**KIAA0513 KIAA0513 in Macaca mulatta**

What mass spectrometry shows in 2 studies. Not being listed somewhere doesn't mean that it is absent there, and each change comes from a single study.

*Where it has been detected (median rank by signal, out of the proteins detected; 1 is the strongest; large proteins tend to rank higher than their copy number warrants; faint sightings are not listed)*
• primary visual cortex — no. 630 of 1200 (1 study)
• superior temporal gyrus — no. 1400 of 6000 (1 study)
• entorhinal cortex — no. 660 of 1300 (1 study)
• supramarginal gyrus — no. 1600 of 6200 (1 study)
• frontal pole — no. 1600 of 6000 (1 study)
• hippocampus — no. 1700 of 5800 (1 study)
• hypothalamus — no. 2400 of 6100 (1 study)
• pituitary gland — no. 3100 of 7200 (1 study)